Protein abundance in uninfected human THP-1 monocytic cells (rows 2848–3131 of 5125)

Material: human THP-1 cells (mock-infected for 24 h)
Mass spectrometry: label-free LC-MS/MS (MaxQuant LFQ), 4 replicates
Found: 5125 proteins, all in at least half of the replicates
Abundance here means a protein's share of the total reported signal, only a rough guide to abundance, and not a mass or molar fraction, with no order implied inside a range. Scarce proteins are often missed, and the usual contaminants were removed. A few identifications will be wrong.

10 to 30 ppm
AATF – Protein AATF [Q9NY61]
ACADSB – Short/branched chain specific acyl-CoA dehydrogenase, mitochondrial [P45954]
ACAP2 – Arf-GAP with coiled-coil, ANK repeat and PH domain-containing protein 2 [Q15057]
ACOT8 – Acyl-coenzyme A thioesterase 8 [O14734]
ACOT9 – Acyl-coenzyme A thioesterase 9, mitochondrial [Q9Y305]
ACTBL2 – Beta-actin-like protein 2 [Q562R1]
ACY1 – Aminoacylase-1 [Q03154]
ADGRL3 – Adhesion G protein-coupled receptor L3 [Q9HAR2]
ADI1 – Acireductone dioxygenase [Q9BV57]
AGMAT – Guanidino acid hydrolase, mitochondrial [Q9BSE5]
AK4 – Adenylate kinase 4, mitochondrial [P27144]
ALDH5A1 – Succinate-semialdehyde dehydrogenase, mitochondrial [P51649]
ANAPC5 – Anaphase-promoting complex subunit 5 [Q9UJX4]
AP2S1 – AP-2 complex subunit sigma [P53680]
APOBEC3C – DNA dC->dU-editing enzyme APOBEC-3C [Q9NRW3]
ARFGAP1 – ADP-ribosylation factor GTPase-activating protein 1 [Q8N6T3]
ARFGAP3 – ADP-ribosylation factor GTPase-activating protein 3 [Q9NP61]
ARHGAP18 – Rho GTPase-activating protein 18 [Q8N392]
ARL3 – ADP-ribosylation factor-like protein 3 [P36405]
ARMC1 – Armadillo repeat-containing protein 1 [Q9NVT9]
ASCC1 – Activating signal cointegrator 1 complex subunit 1 [Q8N9N2]
ASCC2 – Activating signal cointegrator 1 complex subunit 2 [Q9H1I8]
ASF1A – Histone chaperone ASF1A [Q9Y294]
ASMTL – Probable bifunctional dTTP/UTP pyrophosphatase/methyltransferase protein [O95671]
ATF7IP – Activating transcription factor 7-interacting protein 1 [Q6VMQ6]
ATG5 – Autophagy protein 5 [Q9H1Y0]
AZU1 – Azurocidin [P20160]
BAG1 – BAG family molecular chaperone regulator 1 [Q99933]
BCKDHB – 2-oxoisovalerate dehydrogenase subunit beta, mitochondrial [P21953]
BCL2L13 – Bcl-2-like protein 13 [Q9BXK5]
BICD2 – Protein bicaudal D homolog 2 [Q8TD16]
BLM – RecQ-like DNA helicase BLM [P54132]
BRK1 – Protein BRICK1 [Q8WUW1]
BUD31 – Protein BUD31 homolog [P41223]
C9orf78 – Splicing factor C9orf78 [Q9NZ63]
CALCOCO2 – Calcium-binding and coiled-coil domain-containing protein 2 [Q13137]
CC2D1B – Coiled-coil and C2 domain-containing protein 1B [Q5T0F9]
CCDC51 – Mitochondrial potassium channel [Q96ER9]
CCNK – Cyclin-K [O75909]
CD38 – ADP-ribosyl cyclase/cyclic ADP-ribose hydrolase 1 [P28907]
CD70 – CD70 antigen [P32970]
CDC123 – Translation initiation factor eIF2 assembly protein [O75794]
CDC16 – Cell division cycle protein 16 homolog [Q13042]
CDC27 – Cell division cycle protein 27 homolog [P30260]
CDK12 – Cyclin-dependent kinase 12 [Q9NYV4]
CDK4 – Cyclin-dependent kinase 4 [P11802]
CGAS – Cyclic GMP-AMP synthase [Q8N884]
CHD8 – Chromodomain-helicase-DNA-binding protein 8 [Q9HCK8]
CHMP6 – Charged multivesicular body protein 6 [Q96FZ7]
CHUK – Inhibitor of nuclear factor kappa-B kinase subunit alpha [O15111]
CITED4 – Cbp/p300-interacting transactivator 4 [Q96RK1]
CKS1B – Cyclin-dependent kinases regulatory subunit 1 [P61024]
CLASP1 – CLIP-associating protein 1 [Q7Z460]
CMSS1 – Protein CMSS1 [Q9BQ75]
CNOT10 – CCR4-NOT transcription complex subunit 10 [Q9H9A5]
CNOT11 – CCR4-NOT transcription complex subunit 11 [Q9UKZ1]
COG3 – Conserved oligomeric Golgi complex subunit 3 [Q96JB2]
COL6A1 – Collagen alpha-1(VI) chain [P12109]
COQ8A – Atypical kinase COQ8A, mitochondrial [Q8NI60]
COX7A2L – Cytochrome c oxidase subunit 7A2-like, mitochondrial [O14548]
COX7C – Cytochrome c oxidase subunit 7C, mitochondrial [P15954]
CPNE2 – Copine-2 [Q96FN4]
CSNK1D – Casein kinase I isoform delta [P48730]
CXXC1 – CXXC-type zinc finger protein 1 [Q9P0U4]
DCAF1 – DDB1- and CUL4-associated factor 1 [Q9Y4B6]
DDX52 – Probable ATP-dependent RNA helicase DDX52 [Q9Y2R4]
DENND10/DENND10P1 – DENN domain-containing protein 10 [Q8TCE6]
DHCR24 – Delta(24)-sterol reductase [Q15392]
DHTKD1 – 2-oxoadipate dehydrogenase complex component E1 [Q96HY7]
DIAPH2 – Protein diaphanous homolog 2 [O60879]
DMAP1 – DNA methyltransferase 1-associated protein 1 [Q9NPF5]
DNAJB12 – DnaJ homolog subfamily B member 12 [Q9NXW2]
DOK2 – Docking protein 2 [O60496]
DUSP12 – Dual specificity protein phosphatase 12 [Q9UNI6]
EEFSEC – Selenocysteine-specific elongation factor [P57772]
EHHADH – Peroxisomal bifunctional enzyme [Q08426]
EIF1AD – Probable RNA-binding protein EIF1AD [Q8N9N8]
EIF4EBP1 – Eukaryotic translation initiation factor 4E-binding protein 1 [Q13541]
EMC7 – Endoplasmic reticulum membrane protein complex subunit 7 [Q9NPA0]
ERAL1 – GTPase Era, mitochondrial [O75616]
ERI1 – 3'-5' exoribonuclease 1 [Q8IV48]
EXOC2 – Exocyst complex component 2 [Q96KP1]
EXOSC8 – Exosome complex component RRP43 [Q96B26]
F11R – Junctional adhesion molecule A [Q9Y624]
FADS1 – Acyl-CoA (8-3)-desaturase [O60427]
FAM162A – Protein FAM162A [Q96A26]
FAM91A1 – Protein FAM91A1 [Q658Y4]
FBXO4 – F-box only protein 4 [Q9UKT5]
FBXO6 – F-box only protein 6 [Q9NRD1]
FCGR1BP/FCGR1A – Putative high affinity immunoglobulin gamma Fc receptor IB [Q92637]
FDXR – NADPH:adrenodoxin oxidoreductase, mitochondrial [P22570]
FLYWCH2 – FLYWCH family member 2 [Q96CP2]
FUNDC2 – FUN14 domain-containing protein 2 [Q9BWH2]
GABARAPL2 – Gamma-aminobutyric acid receptor-associated protein-like 2 [P60520]
GALT – Galactose-1-phosphate uridylyltransferase [P07902]
GFI1 – Zinc finger protein Gfi-1 [Q99684]
GGACT – Gamma-glutamylaminecyclotransferase [Q9BVM4]
GGPS1 – Geranylgeranyl pyrophosphate synthase [O95749]
GNA13 – Guanine nucleotide-binding protein subunit alpha-13 [Q14344]
GOLGB1 – Golgin subfamily B member 1 [Q14789]
GOLM1 – Golgi membrane protein 1 [Q8NBJ4]
GPATCH8 – G patch domain-containing protein 8 [Q9UKJ3]
GPD1L – Glycerol-3-phosphate dehydrogenase 1-like protein [Q8N335]
GPN1 – GPN-loop GTPase 1 [Q9HCN4]
GTF3C2 – General transcription factor 3C polypeptide 2 [Q8WUA4]
GTF3C4 – General transcription factor 3C polypeptide 4 [Q9UKN8]
HACD3 – Very-long-chain (3R)-3-hydroxyacyl-CoA dehydratase 3 [Q9P035]
HARS2 – Histidine--tRNA ligase, mitochondrial [P49590]
HCK – Tyrosine-protein kinase HCK [P08631]
HEATR5B – HEAT repeat-containing protein 5B [Q9P2D3]
HECTD1 – E3 ubiquitin-protein ligase HECTD1 [Q9ULT8]
HELLS – Lymphoid-specific helicase [Q9NRZ9]
HEXIM1 – Protein HEXIM1 [O94992]
HOOK3 – Protein Hook homolog 3 [Q86VS8]
HSBP1 – Heat shock factor-binding protein 1 [O75506]
IGBP1 – Immunoglobulin-binding protein 1 [P78318]
IGFBP7 – Insulin-like growth factor-binding protein 7 [Q16270]
IMP4 – U3 small nucleolar ribonucleoprotein protein IMP4 [Q96G21]
IRF2BP1 – Interferon regulatory factor 2-binding protein 1 [Q8IU81]
IRGQ – Immunity-related GTPase family Q protein [Q8WZA9]
KIAA1143 – Uncharacterized protein KIAA1143 [Q96AT1]
KIF23 – Kinesin-like protein KIF23 [Q02241]
KYAT3 – Kynurenine--oxoglutarate transaminase 3 [Q6YP21]
LACTB – Serine beta-lactamase-like protein LACTB, mitochondrial [P83111]
LEO1 – RNA polymerase-associated protein LEO1 [Q8WVC0]
LSM14B – Protein LSM14 homolog B [Q9BX40]
LUC7L – Putative RNA-binding protein Luc7-like 1 [Q9NQ29]
LYST – Lysosomal-trafficking regulator [Q99698]
MAGT1 – Dolichyl-diphosphooligosaccharide--protein glycosyltransferase subunit MAGT1 [Q9H0U3]
MCAT – Malonyl-CoA-acyl carrier protein transacylase, mitochondrial [Q8IVS2]
MED1 – Mediator of RNA polymerase II transcription subunit 1 [Q15648]
MED15 – Mediator of RNA polymerase II transcription subunit 15 [Q96RN5]
MED6 – Mediator of RNA polymerase II transcription subunit 6 [O75586]
MEFV – Pyrin [O15553]
MGAT2 – Alpha-1,6-mannosyl-glycoprotein 2-beta-N-acetylglucosaminyltransferase [Q10469]
MGST3 – Glutathione S-transferase 3, mitochondrial [O14880]
MLKL – Mixed lineage kinase domain-like protein [Q8NB16]
MPHOSPH10 – U3 small nucleolar ribonucleoprotein protein MPP10 [O00566]
MRPL16 – Large ribosomal subunit protein uL16m [Q9NX20]
MRPL17 – Large ribosomal subunit protein bL17m [Q9NRX2]
MRPL21 – Large ribosomal subunit protein bL21m [Q7Z2W9]
MRPL41 – Large ribosomal subunit protein mL41 [Q8IXM3]
MRPL48 – Large ribosomal subunit protein mL48 [Q96GC5]
MRPL58 – Large ribosomal subunit protein mL62 [Q14197]
MRPS14 – Small ribosomal subunit protein uS14m [O60783]
MRPS16 – Small ribosomal subunit protein bS16m [Q9Y3D3]
MRPS17 – Small ribosomal subunit protein uS17m [Q9Y2R5]
MRPS31 – Small ribosomal subunit protein mS31 [Q92665]
MRPS6 – Small ribosomal subunit protein bS6m [P82932]
MTM1 – Myotubularin [Q13496]
MTMR14 – Phosphatidylinositol-3,5-bisphosphate 3-phosphatase MTMR14 [Q8NCE2]
NACC1 – Nucleus accumbens-associated protein 1 [Q96RE7]
NCBP2 – Nuclear cap-binding protein subunit 2 [P52298]
NDRG3 – Protein NDRG3 [Q9UGV2]
NDUFB6 – NADH dehydrogenase [ubiquinone] 1 beta subcomplex subunit 6 [O95139]
NECAP2 – Adaptin ear-binding coat-associated protein 2 [Q9NVZ3]
NMD3 – 60S ribosomal export protein NMD3 [Q96D46]
NOL10 – Nucleolar protein 10 [Q9BSC4]
NSMAF – Protein FAN [Q92636]
NSUN5 – 28S rRNA (cytosine-C(5))-methyltransferase [Q96P11]
NT5C – 5'(3')-deoxyribonucleotidase, cytosolic type [Q8TCD5]
NTPCR – Cancer-related nucleoside-triphosphatase [Q9BSD7]
NUDT16L1 – Tudor-interacting repair regulator protein [Q9BRJ7]
NUDT19 – Acyl-coenzyme A diphosphatase NUDT19 [A8MXV4]
OGA – Protein O-GlcNAcase [O60502]
PAAF1 – Proteasomal ATPase-associated factor 1 [Q9BRP4]
PANK4 – 4'-phosphopantetheine phosphatase [Q9NVE7]
PBXIP1 – Pre-B-cell leukemia transcription factor-interacting protein 1 [Q96AQ6]
PEA15 – Astrocytic phosphoprotein PEA-15 [Q15121]
PELO – Protein pelota homolog [Q9BRX2]
PEPD – Xaa-Pro dipeptidase [P12955]
PEX14 – Peroxisomal membrane protein PEX14 [O75381]
PHF3 – PHD finger protein 3 [Q92576]
PIGT – GPI-anchor transamidase component PIGT [Q969N2]
PIK3C3 – Phosphatidylinositol 3-kinase catalytic subunit type 3 [Q8NEB9]
PIN4 – Peptidyl-prolyl cis-trans isomerase NIMA-interacting 4 [Q9Y237]
PLBD2 – Putative phospholipase B-like 2 [Q8NHP8]
PLCB2 – 1-phosphatidylinositol 4,5-bisphosphate phosphodiesterase beta-2 [Q00722]
PLD4 – 5'-3' exonuclease PLD4 [Q96BZ4]
PNISR – Arginine/serine-rich protein PNISR [Q8TF01]
PNKP – Bifunctional polynucleotide phosphatase/kinase [Q96T60]
POLA2 – DNA polymerase alpha subunit B [Q14181]
POLR1F – DNA-directed RNA polymerase I subunit RPA43 [Q3B726]
POLR2I – DNA-directed RNA polymerase II subunit RPB9 [P36954]
POLR2K – DNA-directed RNA polymerases I, II, and III subunit RPABC4 [P53803]
POLR2L – DNA-directed RNA polymerases I, II, and III subunit RPABC5 [P62875]
PPHLN1 – Periphilin-1 [Q8NEY8]
PPP3R1 – Calcineurin subunit B type 1 [P63098]
PPWD1 – Peptidylprolyl isomerase domain and WD repeat-containing protein 1 [Q96BP3]
PRC1 – Protein regulator of cytokinesis 1 [O43663]
PRKRA – Interferon-inducible double-stranded RNA-dependent protein kinase activator A [O75569]
PRPSAP2 – Phosphoribosyl pyrophosphate synthase-associated protein 2 [O60256]
PSD4 – PH and SEC7 domain-containing protein 4 [Q8NDX1]
PSMD5 – 26S proteasome non-ATPase regulatory subunit 5 [Q16401]
PTP4A2 – Protein tyrosine phosphatase type IVA 2 [Q12974]
PTPRJ – Receptor-type tyrosine-protein phosphatase eta [Q12913]
PUDP – Pseudouridine-5'-phosphatase [Q08623]
RALA – Ras-related protein Ral-A [P11233]
RASAL2 – Ras GTPase-activating protein nGAP [Q9UJF2]
RASSF2 – Ras association domain-containing protein 2 [P50749]
RBBP6 – E3 ubiquitin-protein ligase RBBP6 [Q7Z6E9]
RBM6 – RNA-binding protein 6 [P78332]
RBPJ – Recombining binding protein suppressor of hairless [Q06330]
RBX1 – E3 ubiquitin-protein ligase RBX1 [P62877]
RCN2 – Reticulocalbin-2 [Q14257]
RDH11 – Retinol dehydrogenase 11 [Q8TC12]
RDH13 – Retinol dehydrogenase 13 [Q8NBN7]
REEP4 – Receptor expression-enhancing protein 4 [Q9H6H4]
REEP5 – Receptor expression-enhancing protein 5 [Q00765]
RER1 – Protein RER1 [O15258]
RPL26L1 – Ribosomal protein uL24-like [Q9UNX3]
RRAGC/RRAGD – Ras-related GTP-binding protein C [Q9HB90]
RUNX1 – Runt-related transcription factor 1 [Q01196]
SAMD9 – Sterile alpha motif domain-containing protein 9 [Q5K651]
SAP130 – Histone deacetylase complex subunit SAP130 [Q9H0E3]
SCD – Stearoyl-CoA desaturase [O00767]
SCYL2 – SCY1-like protein 2 [Q6P3W7]
SDAD1 – Protein SDA1 homolog [Q9NVU7]
SDSL – Serine dehydratase-like [Q96GA7]
SEC24B – Protein transport protein Sec24B [O95487]
SEPHS2 – Selenide, water dikinase 2 [Q99611]
SETDB1 – Histone-lysine N-methyltransferase SETDB1 [Q15047]
SGK3 – Serine/threonine-protein kinase Sgk3 [Q96BR1]
SHCBP1 – SHC SH2 domain-binding protein 1 [Q8NEM2]
SIL1 – Nucleotide exchange factor SIL1 [Q9H173]
SLAIN2 – SLAIN motif-containing protein 2 [Q9P270]
SLC29A1 – Equilibrative nucleoside transporter 1 [Q99808]
SLC44A1 – Choline transporter-like protein 1 [Q8WWI5]
SMAD4 – Mothers against decapentaplegic homolog 4 [Q13485]
SNAP29 – Synaptosomal-associated protein 29 [O95721]
SNF8 – Vacuolar-sorting protein SNF8 [Q96H20]
SNTB1 – Beta-1-syntrophin [Q13884]
SNUPN – Snurportin-1 [O95149]
SOAT1 – Sterol O-acyltransferase 1 [P35610]
SP1 – Transcription factor Sp1 [P08047]
SPC24 – Kinetochore protein Spc24 [Q8NBT2]
SPC25 – Kinetochore protein Spc25 [Q9HBM1]
SPCS1 – Signal peptidase complex subunit 1 [Q9Y6A9]
SRGAP2 – SLIT-ROBO Rho GTPase-activating protein 2 [O75044]
SSH3 – Protein phosphatase Slingshot homolog 3 [Q8TE77]
SSNA1 – Microtubule nucleation factor SSNA1 [O43805]
STAMBP – STAM-binding protein [O95630]
STRN – Striatin [O43815]
SUPT4H1 – Transcription elongation factor SPT4 [P63272]
SUPV3L1 – ATP-dependent RNA helicase SUPV3L1, mitochondrial [Q8IYB8]
SYAP1 – Synapse-associated protein 1 [Q96A49]
TAOK1 – Serine/threonine-protein kinase TAO1 [Q7L7X3]
TAPBP – Tapasin [O15533]
TARS2 – Threonine--tRNA ligase, mitochondrial [Q9BW92]
TBC1D13 – TBC1 domain family member 13 [Q9NVG8]
TBK1 – Serine/threonine-protein kinase TBK1 [Q9UHD2]
TFCP2 – Alpha-globin transcription factor CP2 [Q12800]
TFIP11 – Tuftelin-interacting protein 11 [Q9UBB9]
TGOLN2 – Trans-Golgi network integral membrane protein 2 [O43493]
TIMELESS – Protein timeless homolog [Q9UNS1]
TIMM23/TIMM23B – Mitochondrial import inner membrane translocase subunit Tim23 [O14925]
TIMM8A – Mitochondrial import inner membrane translocase subunit Tim8 A [O60220]
TKFC – Triokinase/FMN cyclase [Q3LXA3]
TOM1 – Target of Myb1 membrane trafficking protein [O60784]
TOMM7 – Mitochondrial import receptor subunit TOM7 homolog [Q9P0U1]
TOR4A – Torsin-4A [Q9NXH8]
TOX4 – TOX high mobility group box family member 4 [O94842]
TPRKB – EKC/KEOPS complex subunit TPRKB [Q9Y3C4]
TPRN – Taperin [Q4KMQ1]
TRAPPC3 – Trafficking protein particle complex subunit 3 [O43617]
TRIAP1 – TP53-regulated inhibitor of apoptosis 1 [O43715]
TRIP11 – Thyroid receptor-interacting protein 11 [Q15643]
TRIP4 – Activating signal cointegrator 1 [Q15650]
TTK – Dual specificity protein kinase TTK [P33981]
TTN – Titin [Q8WZ42]
UBE2G1 – Ubiquitin-conjugating enzyme E2 G1 [P62253]
UBE2T – Ubiquitin-conjugating enzyme E2 T [Q9NPD8]
UBL5 – Ubiquitin-like protein 5 [Q9BZL1]
VLDLR – Very low-density lipoprotein receptor [P98155]
VPS16 – Vacuolar protein sorting-associated protein 16 homolog [Q9H269]
VPS33A – Vacuolar protein sorting-associated protein 33A [Q96AX1]
WASHC4 – WASH complex subunit 4 [Q2M389]
WDR55 – WD repeat-containing protein 55 [Q9H6Y2]
WTAP – Pre-mRNA-splicing regulator WTAP [Q15007]
ZC3H13 – Zinc finger CCCH domain-containing protein 13 [Q5T200]
ZCCHC3 – Zinc finger CCHC domain-containing protein 3 [Q9NUD5]
ZCCHC8 – Zinc finger CCHC domain-containing protein 8 [Q6NZY4]
ZFAND1 – AN1-type zinc finger protein 1 [Q8TCF1]
ZMYM4 – Zinc finger MYM-type protein 4 [Q5VZL5]